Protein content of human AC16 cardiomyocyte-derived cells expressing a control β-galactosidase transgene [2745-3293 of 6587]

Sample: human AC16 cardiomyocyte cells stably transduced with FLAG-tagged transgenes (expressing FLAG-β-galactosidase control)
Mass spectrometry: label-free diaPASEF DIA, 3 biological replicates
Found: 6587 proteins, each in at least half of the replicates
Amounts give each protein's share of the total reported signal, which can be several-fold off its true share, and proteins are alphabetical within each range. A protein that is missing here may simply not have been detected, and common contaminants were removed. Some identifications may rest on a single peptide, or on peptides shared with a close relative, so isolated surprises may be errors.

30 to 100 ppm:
AAK1 AP2-associated protein kinase 1
AARS2 Alanine--tRNA ligase, mitochondrial
AARSD1 Alanyl-tRNA editing protein Aarsd1
AASDHPPT L-aminoadipate-semialdehyde dehydrogenase-phosphopantetheinyl transferase
ABCB7 Iron-sulfur clusters transporter ABCB7, mitochondrial
ABCC1 Multidrug resistance-associated protein 1
ABHD14B Putative protein-lysine deacylase ABHD14B
ABI2 Abl interactor 2
ABR Active breakpoint cluster region-related protein
ABRAXAS2 BRISC complex subunit Abraxas 2
ACAA1 3-ketoacyl-CoA thiolase, peroxisomal
ACACA Acetyl-CoA carboxylase 1
ACAP2 Arf-GAP with coiled-coil, ANK repeat and PH domain-containing protein 2
ACOT8 Acyl-coenzyme A thioesterase 8
ACOX1 Peroxisomal acyl-coenzyme A oxidase 1
ACP2 Lysosomal acid phosphatase
ACY1 Aminoacylase-1
AFAP1 Actin filament-associated protein 1
AGL Glycogen debranching enzyme
AGO2 Protein argonaute-2
AGPAT2 1-acyl-sn-glycerol-3-phosphate acyltransferase beta
AIFM2 Ferroptosis suppressor protein 1
AKR1C3 Aldo-keto reductase family 1 member C3
ALAD Delta-aminolevulinic acid dehydratase
ALDH4A1 Delta-1-pyrroline-5-carboxylate dehydrogenase, mitochondrial
ALG1 Chitobiosyldiphosphodolichol beta-mannosyltransferase
ALG10 Dol-P-Glc:Glc(2)Man(9)GlcNAc(2)-PP-Dol alpha-1,2-glucosyltransferase
ALG5 Dolichyl-phosphate beta-glucosyltransferase
AMFR E3 ubiquitin-protein ligase AMFR
ANAPC2 Anaphase-promoting complex subunit 2
ANAPC7 Anaphase-promoting complex subunit 7
ANKLE2 Ankyrin repeat and LEM domain-containing protein 2
ANKZF1 tRNA endonuclease ANKZF1
ANO10 Anoctamin-10
APIP Methylthioribulose-1-phosphate dehydratase
APOBEC3B DNA dC->dU-editing enzyme APOBEC-3B
APOOL MICOS complex subunit MIC27
APPL1 DCC-interacting protein 13-alpha
APPL2 DCC-interacting protein 13-beta
ARFGAP3 ADP-ribosylation factor GTPase-activating protein 3
ARFIP2 Arfaptin-2
ARHGAP18 Rho GTPase-activating protein 18
ARHGEF18 Rho guanine nucleotide exchange factor 18
ARHGEF7 Rho guanine nucleotide exchange factor 7
ARID1A AT-rich interactive domain-containing protein 1A
ARMC6 Armadillo repeat-containing protein 6
ARMT1 Damage-control phosphatase ARMT1
ARRB2 Beta-arrestin-2
ARSA Arylsulfatase A
ASAH1 Acid ceramidase
ASF1A Histone chaperone ASF1A
ASH2L Set1/Ash2 histone methyltransferase complex subunit ASH2
ASPSCR1 Tether containing UBX domain for GLUT4
ATG16L1 Autophagy-related protein 16-1
ATL2 Atlastin-2
ATP13A1 Endoplasmic reticulum transmembrane helix translocase
ATP2C1 Calcium-transporting ATPase type 2C member 1
ATP5PF ATP synthase peripheral stalk subunit F6, mitochondrial
ATP6V0A1 V-type proton ATPase 116 kDa subunit a 1
ATP6V1D V-type proton ATPase subunit D
BABAM1 BRISC and BRCA1-A complex member 1
BAK1 Bcl-2 homologous antagonist/killer
BCAR1 Breast cancer anti-estrogen resistance protein 1
BCKDHA 2-oxoisovalerate dehydrogenase subunit alpha, mitochondrial
BCL10 B-cell lymphoma/leukemia 10
BIN3 Bridging integrator 3
BIRC6 Dual E2 ubiquitin-conjugating enzyme/E3 ubiquitin-protein ligase BIRC6
BOD1L1 Biorientation of chromosomes in cell division protein 1-like 1
BORCS5 BLOC-1-related complex subunit 5
BRI3BP BRI3-binding protein
C1orf198 Uncharacterized protein C1orf198
C9orf78 Splicing factor C9orf78
CADM4 Cell adhesion molecule 4
CAMK2G Calcium/calmodulin-dependent protein kinase type II subunit gamma
CBL E3 ubiquitin-protein ligase CBL
CBX1 Chromobox protein homolog 1
CBX5 Chromobox protein homolog 5
CCDC43 Coiled-coil domain-containing protein 43
CCNA2 Cyclin-A2
CCZ1B Vacuolar fusion protein CCZ1 homolog B
CD276 CD276 antigen
CD9 CD9 antigen
CDC23 Cell division cycle protein 23 homolog
CDC27 Cell division cycle protein 27 homolog
CEMIP2 Cell surface hyaluronidase CEMIP2
CEP55 Centrosomal protein of 55 kDa
CEP97 Centrosomal protein of 97 kDa
CHMP7 Charged multivesicular body protein 7
CIAO1 Probable cytosolic iron-sulfur protein assembly protein CIAO1
CIT Citron Rho-interacting kinase
CLCN7 H(+)/Cl(-) exchange transporter 7
CMAS N-acylneuraminate cytidylyltransferase
CNOT2 CCR4-NOT transcription complex subunit 2
CNPY4 Protein canopy homolog 4
COG5 Conserved oligomeric Golgi complex subunit 5
COG7 Conserved oligomeric Golgi complex subunit 7
COL12A1 Collagen alpha-1(XII) chain
COL4A2 Collagen alpha-2(IV) chain
COMMD10 COMM domain-containing protein 10
COMMD4 COMM domain-containing protein 4
COMMD8 COMM domain-containing protein 8
COPS7A COP9 signalosome complex subunit 7a
COX15 Heme A synthase COX15
CPNE2 Copine-2
CPSF1 Cleavage and polyadenylation specificity factor subunit 1
CREB1 Cyclic AMP-responsive element-binding protein 1
CSTF1 Cleavage stimulation factor subunit 1
CTPS2 CTP synthase 2
CTR9 RNA polymerase-associated protein CTR9 homolog
CUL4A Cullin-4A
CUL5 Cullin-5
CWC27 Spliceosome-associated protein CWC27 homolog
DAG1 Dystroglycan 1
DAGLB Diacylglycerol lipase-beta
DAPK3 Death-associated protein kinase 3
DAXX Death domain-associated protein 6
DBT Lipoamide acyltransferase component of branched-chain alpha-keto acid dehydrogenase complex, mitochondrial
DCK Deoxycytidine kinase
DCPS m7GpppX diphosphatase
DCUN1D1 DCN1-like protein 1
DCUN1D5 DCN1-like protein 5
DDX20 Probable ATP-dependent RNA helicase DDX20
DDX41 Probable ATP-dependent RNA helicase DDX41
DDX56 Probable ATP-dependent RNA helicase DDX56
DEGS1 Sphingolipid delta(4)-desaturase DES1
DERPC Decreased expression in renal and prostate cancer protein
DHRS7B Dehydrogenase/reductase SDR family member 7B
DMAP1 DNA methyltransferase 1-associated protein 1
DNAJB12 DnaJ homolog subfamily B member 12
DNAJC1 DnaJ homolog subfamily C member 1
DNM3 Dynamin-3
DNPH1 5-hydroxymethyl-dUMP N-hydrolase
DNTTIP1 Deoxynucleotidyltransferase terminal-interacting protein 1
DOCK7 Dedicator of cytokinesis protein 7
DPY19L1 Protein C-mannosyl-transferase DPY19L1
DSP Desmoplakin
DUSP3 Dual specificity protein phosphatase 3
DYNLT1 Dynein light chain Tctex-type 1
EARS2 Nondiscriminating glutamyl-tRNA synthetase EARS2, mitochondrial
EDC3 Enhancer of mRNA-decapping protein 3
EFL1 Elongation factor-like GTPase 1
EGLN1 Egl nine homolog 1
EIF4E2 Eukaryotic translation initiation factor 4E type 2
EIF4G3 Eukaryotic translation initiation factor 4 gamma 3
ELOVL5 Very long chain fatty acid elongase 5
ELP2 Elongator complex protein 2
ELP5 Elongator complex protein 5
ENO3 Beta-enolase
EPS15 Epidermal growth factor receptor substrate 15
EPS8L2 Epidermal growth factor receptor kinase substrate 8-like protein 2
ERAP1 Endoplasmic reticulum aminopeptidase 1
ERLEC1 Endoplasmic reticulum lectin 1
ETFDH Electron transfer flavoprotein-ubiquinone oxidoreductase, mitochondrial
EXOC1 Exocyst complex component 1
EXOC2 Exocyst complex component 2
EXOC3 Exocyst complex component 3
EXOC4 Exocyst complex component 4
EXOC6B Exocyst complex component 6B
EXOSC5 Exosome complex component RRP46
EXOSC7 Exosome complex component RRP42
FADS1 Acyl-CoA (8-3)-desaturase
FADS2 Acyl-CoA 6-desaturase
FAM107B Protein FAM107B
FAM114A2 Protein FAM114A2
FAM91A1 Protein FAM91A1
FANCI Fanconi anemia group I protein
FASTKD2 FAST kinase domain-containing protein 2, mitochondrial
FBXL18 F-box/LRR-repeat protein 18
FBXO22 F-box only protein 22
FBXO7 F-box only protein 7
FIBP Acidic fibroblast growth factor intracellular-binding protein
FIS1 Mitochondrial fission 1 protein
FLYWCH2 FLYWCH family member 2
FMC1 Protein FMC1 homolog
FMNL2 Formin-like protein 2
FN3KRP Ketosamine-3-kinase
FNBP1 Formin-binding protein 1
FNDC3A Fibronectin type-III domain-containing protein 3A
FNDC3B Fibronectin type III domain-containing protein 3B
FNTA Protein farnesyltransferase/geranylgeranyltransferase type-1 subunit alpha
FUNDC2 FUN14 domain-containing protein 2
GADD45GIP1 Large ribosomal subunit protein mL64
GALE UDP-glucose 4-epimerase
GCDH Glutaryl-CoA dehydrogenase, mitochondrial
GCLC Glutamate--cysteine ligase catalytic subunit
GGCX Vitamin K-dependent gamma-carboxylase
GIT2 ARF GTPase-activating protein GIT2
GLA Alpha-galactosidase A
GLMN Glomulin
GLYR1 Cytokine-like nuclear factor N-PAC
GNAQ Guanine nucleotide-binding protein G(q) subunit alpha
GNL2 Nucleolar GTP-binding protein 2
GOLPH3L Golgi phosphoprotein 3-like
GOSR1 Golgi SNAP receptor complex member 1
GPATCH11 G patch domain-containing protein 11
GPR89A Golgi pH regulator A
GPX4 Phospholipid hydroperoxide glutathione peroxidase GPX4
GRK2 Beta-adrenergic receptor kinase 1
GSK3A Glycogen synthase kinase-3 alpha
GSTZ1 Maleylacetoacetate isomerase
GTF2H1 General transcription factor IIH subunit 1
GTF3C1 General transcription factor 3C polypeptide 1
GUK1 Guanylate kinase
GULP1 PTB domain-containing engulfment adapter protein 1
H2AZ1 Histone H2A.Z
H6PD GDH/6PGL endoplasmic bifunctional protein
HARS2 Histidine--tRNA ligase, mitochondrial
HAUS6 HAUS augmin-like complex subunit 6
HAUS8 HAUS augmin-like complex subunit 8
HAX1 HCLS1-associated protein X-1
HEATR1 HEAT repeat-containing protein 1
HEXIM1 Protein HEXIM1
HGH1 Protein HGH1 homolog
HIF1AN Hypoxia-inducible factor 1-alpha inhibitor
HINT2 Adenosine 5'-monophosphoramidase HINT2
HIRIP3 HIRA-interacting protein 3
HPF1 Histone PARylation factor 1
HS2ST1 Heparan sulfate 2-O-sulfotransferase 1
HSPA13 Heat shock 70 kDa protein 13
IDH3G Isocitrate dehydrogenase [NAD] subunit gamma, mitochondrial
INTS13 Integrator complex subunit 13
IPO11 Importin-11
IPO8 Importin-8
IQGAP3 Ras GTPase-activating-like protein IQGAP3
ISCA2 Iron-sulfur cluster assembly 2 homolog, mitochondrial
ITGAV Integrin alpha-V
ITSN1 Intersectin-1
JAK1 Tyrosine-protein kinase JAK1
JUN Transcription factor Jun
JUP Junction plakoglobin
KANK2 KN motif and ankyrin repeat domain-containing protein 2
KDM3B Lysine-specific demethylase 3B
KDSR 3-ketodihydrosphingosine reductase
KIAA2013 Uncharacterized protein KIAA2013
KIF13B Kinesin-like protein KIF13B
KIF1B Kinesin-like protein KIF1B
KNTC1 Kinetochore-associated protein 1
LEMD3 Inner nuclear membrane protein Man1
LENG1 Leukocyte receptor cluster member 1
LIPA Lysosomal acid lipase/cholesteryl ester hydrolase
LNPEP Leucyl-cystinyl aminopeptidase
LRP1 Prolow-density lipoprotein receptor-related protein 1
LRWD1 Leucine-rich repeat and WD repeat-containing protein 1
LSM1 U6 snRNA-associated Sm-like protein LSm1
LTV1 Protein LTV1 homolog
LYRM7 Complex III assembly factor LYRM7
MAD1L1 Mitotic spindle assembly checkpoint protein MAD1
MAP1S Microtubule-associated protein 1S
MAP4K4 Mitogen-activated protein kinase kinase kinase kinase 4
MARK2 Serine/threonine-protein kinase MARK2
MASTL Serine/threonine-protein kinase greatwall
MBD2 Methyl-CpG-binding domain protein 2
MBOAT2 Membrane-bound glycerophospholipid O-acyltransferase 2
MCAT Malonyl-CoA-acyl carrier protein transacylase, mitochondrial
MDN1 Midasin
MED18 Mediator of RNA polymerase II transcription subunit 18
MED20 Mediator of RNA polymerase II transcription subunit 20
MED30 Mediator of RNA polymerase II transcription subunit 30
MELK Maternal embryonic leucine zipper kinase
METAP1 Methionine aminopeptidase 1
MFGE8 Lactadherin
MGAT1 Alpha-1,3-mannosyl-glycoprotein 2-beta-N-acetylglucosaminyltransferase
MGME1 Mitochondrial genome maintenance exonuclease 1
MICALL1 MICAL-like protein 1
MIER1 Mesoderm induction early response protein 1
MKI67 Proliferation marker protein Ki-67
MLLT1 Protein ENL
MMS19 MMS19 nucleotide excision repair protein homolog
MNAT1 CDK-activating kinase assembly factor MAT1
MORC3 MORC family CW-type zinc finger protein 3
MPC2 Mitochondrial pyruvate carrier 2
MPI Mannose-6-phosphate isomerase
MPRIP Myosin phosphatase Rho-interacting protein
MPST 3-mercaptopyruvate sulfurtransferase
MRM3 rRNA methyltransferase 3, mitochondrial
MRPL10 Large ribosomal subunit protein uL10m
MRPL13 Large ribosomal subunit protein uL13m
MRPL17 Large ribosomal subunit protein bL17m
MRPL18 Large ribosomal subunit protein uL18m
MRPL20 Large ribosomal subunit protein bL20m
MRPL34 Large ribosomal subunit protein bL34m
MRPL38 Large ribosomal subunit protein mL38
MRPL48 Large ribosomal subunit protein mL48
MRPL55 Large ribosomal subunit protein mL55
MRPS18C Small ribosomal subunit protein bS18m
MRPS24 Small ribosomal subunit protein uS3m
MRPS30 Large ribosomal subunit protein mL65
MRPS5 Small ribosomal subunit protein uS5m
MRPS6 Small ribosomal subunit protein bS6m
MTA3 Metastasis-associated protein MTA3
MTFP1 Mitochondrial fission process protein 1
MTOR Serine/threonine-protein kinase mTOR
MYO6 Unconventional myosin-VI
MYO9B Unconventional myosin-IXb
NAF1 H/ACA ribonucleoprotein complex non-core subunit NAF1
NCAPG2 Condensin-2 complex subunit G2
NCOA5 Nuclear receptor coactivator 5
NCS1 Neuronal calcium sensor 1
NDC1 Nucleoporin NDC1
NDE1 Nuclear distribution protein nudE homolog 1
NDUFAF4 NADH dehydrogenase [ubiquinone] 1 alpha subcomplex assembly factor 4
NDUFS4 NADH dehydrogenase [ubiquinone] iron-sulfur protein 4, mitochondrial
NDUFS5 NADH dehydrogenase [ubiquinone] iron-sulfur protein 5
NEDD1 Protein NEDD1
NFYC Nuclear transcription factor Y subunit gamma
NIT1 Deaminated glutathione amidase
NME3 Nucleoside diphosphate kinase 3
NOC4L Nucleolar complex protein 4 homolog
NOLC1 Nucleolar and coiled-body phosphoprotein 1
NOP10 H/ACA ribonucleoprotein complex subunit 3
NOP14 Nucleolar protein 14
NOP16 Nucleolar protein 16
NOP53 Ribosome biogenesis protein NOP53
NQO2 Ribosyldihydronicotinamide dehydrogenase [quinone]
NR3C1 Glucocorticoid receptor
NRF1 Nuclear respiratory factor 1
NRM Nurim
NT5C 5'(3')-deoxyribonucleotidase, cytosolic type
NT5C3A Cytosolic 5'-nucleotidase 3A
NT5DC1 5'-nucleotidase domain-containing protein 1
NT5DC3 5'-nucleotidase domain-containing protein 3
NUDCD3 NudC domain-containing protein 3
NUDT3 Diphosphoinositol polyphosphate phosphohydrolase 1
NUDT4 Diphosphoinositol polyphosphate phosphohydrolase 2
NUP160 Nuclear pore complex protein Nup160
ORC5 Origin recognition complex subunit 5
OSBPL11 Oxysterol-binding protein-related protein 11
OSGEPL1 tRNA N6-adenosine threonylcarbamoyltransferase, mitochondrial
PAAF1 Proteasomal ATPase-associated factor 1
PAK4 Serine/threonine-protein kinase PAK 4
PANK4 4'-phosphopantetheine phosphatase
PATL1 Protein PAT1 homolog 1
PC Pyruvate carboxylase, mitochondrial
PCID2 PCI domain-containing protein 2
PCYOX1L Prenylcysteine oxidase 1-like
PDHX Pyruvate dehydrogenase protein X component, mitochondrial
PDIA5 Protein disulfide-isomerase A5
PDP1 [Pyruvate dehydrogenase [acetyl-transferring]]-phosphatase 1, mitochondrial
PDS5B Sister chromatid cohesion protein PDS5 homolog B
PDXP Chronophin
PEX14 Peroxisomal membrane protein PEX14
PFKFB2 6-phosphofructo-2-kinase/fructose-2,6-bisphosphatase 2
PHF5A PHD finger-like domain-containing protein 5A
PI4K2A Phosphatidylinositol 4-kinase type 2-alpha
PIGT GPI-anchor transamidase component PIGT
PIH1D1 PIH1 domain-containing protein 1
PIK3R4 Phosphoinositide 3-kinase regulatory subunit 4
PIP4K2C Phosphatidylinositol 5-phosphate 4-kinase type-2 gamma
PIP5K1A Phosphatidylinositol 4-phosphate 5-kinase type-1 alpha
PLCB3 1-phosphatidylinositol 4,5-bisphosphate phosphodiesterase beta-3
PLS1 Plastin-1
PLXNB2 Plexin-B2
PMF1 Polyamine-modulated factor 1
PNKD Probable thioesterase PNKD
PNPLA6 Patatin-like phospholipase domain-containing protein 6
PNPO Pyridoxine-5'-phosphate oxidase
POFUT2 GDP-fucose protein O-fucosyltransferase 2
POGLUT1 Protein O-glucosyltransferase 1
POLA1 DNA polymerase alpha catalytic subunit
POLR1D DNA-directed RNA polymerases I and III subunit RPAC2
POLR1G DNA-directed RNA polymerase I subunit RPA34
POLR2A DNA-directed RNA polymerase II subunit RPB1
POLR2B DNA-directed RNA polymerase II subunit RPB2
POLR3F DNA-directed RNA polymerase III subunit RPC6
POP1 Ribonucleases P/MRP protein subunit POP1
PPCS Phosphopantothenate--cysteine ligase
PPIE Peptidyl-prolyl cis-trans isomerase E
PPIG Peptidyl-prolyl cis-trans isomerase G
PPIL3 Peptidyl-prolyl cis-trans isomerase-like 3
PPM1B Protein phosphatase 1B
PPOX Protoporphyrinogen oxidase
PPP1R11 E3 ubiquitin-protein ligase PPP1R11
PPP1R13L RelA-associated inhibitor
PPP1R18 Phostensin
PPP1R2 Protein phosphatase inhibitor 2
PPWD1 Peptidylprolyl isomerase domain and WD repeat-containing protein 1
PRIM1 DNA primase small subunit
PRIM2 DNA primase large subunit
PRKAB1 5'-AMP-activated protein kinase subunit beta-1
PROCR Endothelial protein C receptor
PRPF38A Pre-mRNA-splicing factor 38A
PRPF38B Pre-mRNA-splicing factor 38B
PSME4 Proteasome activator complex subunit 4
PTP4A1 Protein tyrosine phosphatase type IVA 1
PTPN14 Tyrosine-protein phosphatase non-receptor type 14
PTRHD1 Putative peptidyl-tRNA hydrolase PTRHD1
PTTG1 Securin
PUM2 Pumilio homolog 2
PWP2 Periodic tryptophan protein 2 homolog
PYCR3 Pyrroline-5-carboxylate reductase 3
QNG1 Queuosine 5'-phosphate N-glycosylase/hydrolase
RAB11FIP5 Rab11 family-interacting protein 5
RAB4B Ras-related protein Rab-4B
RAB8B Ras-related protein Rab-8B
RAB9A Ras-related protein Rab-9A
RABEP1 Rab GTPase-binding effector protein 1
RAD21 Double-strand-break repair protein rad21 homolog
RAD51AP1 RAD51-associated protein 1
RBM26 RNA-binding protein 26
RBM27 RNA-binding protein 27
RBM42 RNA-binding protein 42
RFLNB Refilin-B
RFT1 Man(5)GlcNAc(2)-PP-dolichol translocation protein RFT1
RGS10 Regulator of G-protein signaling 10
RHOT1 Mitochondrial Rho GTPase 1
RIPOR1 Rho family-interacting cell polarization regulator 1
RNASEH2A Ribonuclease H2 subunit A
RNF126 E3 ubiquitin-protein ligase RNF126
RP2 Protein XRP2
RPAP3 RNA polymerase II-associated protein 3
RPIA Ribose-5-phosphate isomerase
RRP1 Ribosomal RNA processing protein 1 homolog A
RRP1B Ribosomal RNA processing protein 1 homolog B
RSL1D1 Ribosomal L1 domain-containing protein 1
RUFY2 RUN and FYVE domain-containing protein 2
RWDD4 RWD domain-containing protein 4
SAAL1 Protein SAAL1
SBNO1 Protein strawberry notch homolog 1
SCARB1 Scavenger receptor class B member 1
SCD Stearoyl-CoA desaturase
SCYL1 N-terminal kinase-like protein
SDHC Succinate dehydrogenase cytochrome b560 subunit, mitochondrial
SELENOF Selenoprotein F
SELENOS Selenoprotein S
SERF2 Small EDRK-rich factor 2
SETD3 Actin-histidine N-methyltransferase
SETD7 Histone-lysine N-methyltransferase SETD7
SFSWAP Splicing factor, suppressor of white-apricot homolog
SFT2D2 Vesicle transport protein SFT2B
SGSH N-sulphoglucosamine sulphohydrolase
SGTB Small glutamine-rich tetratricopeptide repeat-containing protein beta
SH3GLB2 Endophilin-B2
SH3KBP1 SH3 domain-containing kinase-binding protein 1
SHC1 SHC-transforming protein 1
SKA3 Spindle and kinetochore-associated protein 3
SKP2 S-phase kinase-associated protein 2
SLC12A4 Solute carrier family 12 member 4
SLC25A17 Peroxisomal membrane protein PMP34
SLC25A4 ADP/ATP translocase 1
SLC27A4 Long-chain fatty acid transport protein 4
SLC2A3 Solute carrier family 2, facilitated glucose transporter member 3
SLC30A1 Proton-coupled zinc antiporter SLC30A1
SLC39A14 Metal cation symporter ZIP14
SMAP Small acidic protein
SMAP2 Stromal membrane-associated protein 2
SMARCD2 SWI/SNF-related matrix-associated actin-dependent regulator of chromatin subfamily D member 2
SNF8 Vacuolar-sorting protein SNF8
SNTB1 Beta-1-syntrophin
SNX17 Sorting nexin-17
SPAG5 Sperm-associated antigen 5
SPATS2 Spermatogenesis-associated serine-rich protein 2
SPC25 Kinetochore protein Spc25
SPG21 Maspardin
SPR Sepiapterin reductase
SPTLC2 Serine palmitoyltransferase 2
SQOR Sulfide:quinone oxidoreductase, mitochondrial
SREK1 Splicing regulatory glutamine/lysine-rich protein 1
SRP19 Signal recognition particle 19 kDa protein
STAG2 Cohesin subunit SA-2
STK3 Serine/threonine-protein kinase 3
STRN Striatin
STRN4 Striatin-4
SUGP1 SURP and G-patch domain-containing protein 1
SUMO3 Small ubiquitin-related modifier 3
SUPT5H Transcription elongation factor SPT5
SYMPK Symplekin
SZRD1 SUZ RNA-binding domain-containing
TAOK1 Serine/threonine-protein kinase TAO1
TAX1BP1 Tax1-binding protein 1
TBC1D10B TBC1 domain family member 10B
TBC1D22A TBC1 domain family member 22A
TBC1D24 TBC1 domain family member 24
TBCC Tubulin-specific chaperone C
TBK1 Serine/threonine-protein kinase TBK1
TBL3 Transducin beta-like protein 3
TCAF1 TRPM8 channel-associated factor 1
TCEAL4 Transcription elongation factor A protein-like 4
TCF25 Ribosome quality control complex subunit TCF25
TELO2 Telomere length regulation protein TEL2 homolog
TES Testin
TEX264 Testis-expressed protein 264
THBS1 Thrombospondin-1
THOC1 THO complex subunit 1
THYN1 Thymocyte nuclear protein 1
TIA1 Cytotoxic granule associated RNA binding protein TIA1
TIMM21 Mitochondrial import inner membrane translocase subunit Tim21
TIMM22 Mitochondrial import inner membrane translocase subunit Tim22
TJAP1 Tight junction-associated protein 1
TM9SF4 Transmembrane 9 superfamily member 4
TMEM106B Transmembrane protein 106B
TMEM11 Transmembrane protein 11, mitochondrial
TMEM126A Transmembrane protein 126A
TMEM165 Putative divalent cation/proton antiporter TMEM165
TMEM205 Transmembrane protein 205
TMEM30A Cell cycle control protein 50A
TMEM38B Trimeric intracellular cation channel type B
TMEM41B Transmembrane protein 41B
TMUB1 Transmembrane and ubiquitin-like domain-containing protein 1
TOP2A DNA topoisomerase 2-alpha
TOP3A DNA topoisomerase 3-alpha
TP53I3 Quinone oxidoreductase PIG3
TP53RK EKC/KEOPS complex subunit TP53RK
TPBG Trophoblast glycoprotein
TRABD TraB domain-containing protein
TRAPPC2L Trafficking protein particle complex subunit 2-like protein
TRIM33 E3 ubiquitin-protein ligase TRIM33
TRMT5 tRNA (guanine(37)-N(1))-methyltransferase
TRUB1 Pseudouridylate synthase TRUB1
TSEN34 tRNA-splicing endonuclease subunit Sen34
TSPYL1 Testis-specific Y-encoded-like protein 1
TSR2 Pre-rRNA-processing protein TSR2 homolog
TST Thiosulfate sulfurtransferase
TTC4 Tetratricopeptide repeat protein 4
TTI1 TELO2-interacting protein 1 homolog
TUBGCP2 Gamma-tubulin complex component 2
TUBGCP3 Gamma-tubulin complex component 3
TUT4 Terminal uridylyltransferase 4
TXNL4A Thioredoxin-like protein 4A
UACA Uveal autoantigen with coiled-coil domains and ankyrin repeats
UBE3A Ubiquitin-protein ligase E3A
UBE3C Ubiquitin-protein ligase E3C
UBE4A Ubiquitin conjugation factor E4 A
UBE4B Ubiquitin conjugation factor E4 B
UBQLN4 Ubiquilin-4
UBR7 Putative E3 ubiquitin-protein ligase UBR7
UFC1 Ubiquitin-fold modifier-conjugating enzyme 1
UNC119B Protein unc-119 homolog B
UNG Uracil-DNA glycosylase
USP15 Ubiquitin carboxyl-terminal hydrolase 15
VPS33A Vacuolar protein sorting-associated protein 33A
VPS51 Vacuolar protein sorting-associated protein 51 homolog
WDHD1 WD repeat and HMG-box DNA-binding protein 1
WDR3 WD repeat-containing protein 3
WDR36 WD repeat-containing protein 36
WDR45B WD repeat domain phosphoinositide-interacting protein 3
WDR76 WD repeat-containing protein 76
WLS Protein wntless homolog
WRAP53 Telomerase Cajal body protein 1
XRCC1 DNA repair protein XRCC1
YIPF3 Protein YIPF3
YLPM1 YLP motif-containing protein 1
YRDC Threonylcarbamoyl-AMP synthase
ZC3H18 Zinc finger CCCH domain-containing protein 18
ZC3H7B Zinc finger CCCH domain-containing protein 7B
ZC3HAV1L Zinc finger CCCH-type antiviral protein 1-like
ZFR Zinc finger RNA-binding protein
ZFYVE16 Zinc finger FYVE domain-containing protein 16
ZNF326 DBIRD complex subunit ZNF326
ZWINT Outer kinetochore KNL1 complex subunit ZWINT